Title: FERM, ARHGEF and pleckstrin domain-containing protein 1 (FARP1), Gallus gallus [F1P065]

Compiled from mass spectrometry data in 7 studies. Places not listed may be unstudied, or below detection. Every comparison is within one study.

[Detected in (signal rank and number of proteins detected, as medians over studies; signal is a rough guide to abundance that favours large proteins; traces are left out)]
• brain  rank 1500 of 6300 (1 study)
• liver  rank 1200 of 3300 (2 studies, 790 to 1600)
• chondrogenic micromass culture  rank 1700 of 5900 (1 study)
• bursa of Fabricius (Gallus gallus with Reticuloendotheliosis virus)  rank 2300 of 5600 (1 study)
• midbrain  rank 2500 of 5800 (1 study)

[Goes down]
• day 15 vs day 1 of chondrogenic culture — chondrogenic micromass cultures from chicken embryonic limb bud chondroprogenitor cells — 1.8× (n=3)

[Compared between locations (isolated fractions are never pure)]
• migrasomes (collagen) vs cell body — Gallus gallus embryo cells — 3.4× higher (n=3)
• migrasomes (trypsin) vs cell body — Gallus gallus embryo cells — 2.5× higher (n=2)